**Mannose-1-phosphate guanyltransferase, putative (PF3D7_1420900) in Plasmodium falciparum**

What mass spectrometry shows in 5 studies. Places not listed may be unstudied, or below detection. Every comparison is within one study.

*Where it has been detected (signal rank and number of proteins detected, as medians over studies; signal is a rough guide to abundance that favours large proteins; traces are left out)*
• stage V gametocytes	rank 270 of 2300 (1 study)
• cultured cells (Plasmodium falciparum with Homo sapiens)	rank 1300 of 2600 (1 study)
• cultured cells	rank 2200 of 3900 (2 studies, 2000 to 2500)
• asexual blood stage (Plasmodium falciparum with Homo sapiens)	rank 2900 of 5900 (1 study)

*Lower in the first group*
• GID1 knockout vs wild type, in Plasmodium falciparum parasites in cultured human red blood cells, whole cell lysate: 1.6x (n=5)
• GID2 knockout vs wild type, in Plasmodium falciparum parasites in cultured human red blood cells, whole cell lysate: 2.2x (n=5)